## CCDC90B – Coiled-coil domain containing 90B in Sus scrofa [F1STU7]

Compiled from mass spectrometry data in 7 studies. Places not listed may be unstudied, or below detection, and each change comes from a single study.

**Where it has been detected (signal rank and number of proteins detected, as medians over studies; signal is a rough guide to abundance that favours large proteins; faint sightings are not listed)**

anterior pituitary cells; rank 250 of 6400 (1 study)
sperm; rank 1100 of 1700 (1 study)
pancreatic ductal organoids; rank 2600 of 8300 (1 study)
granulosa cells; rank 2000 of 4300 (1 study)
left atrium; rank 2700 of 5200 (1 study)
right atrium; rank 2900 of 5200 (1 study)
lung; rank 3000 of 4600 (1 study)
pancreas; rank 3900 of 6900 (1 study)